# A0A140VK53 (Testicular secretory protein Li 53) in Homo sapiens

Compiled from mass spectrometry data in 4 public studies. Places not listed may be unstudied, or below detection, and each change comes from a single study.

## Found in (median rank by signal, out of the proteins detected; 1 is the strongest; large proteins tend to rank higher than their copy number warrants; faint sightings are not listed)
T2 cells	no. 380 of 4700 (1 study)
coronary artery smooth muscle cells	no. 1700 of 3600 (2 studies, 1600 to 1800)
craniopharyngioma	no. 2200 of 5300 (1 study)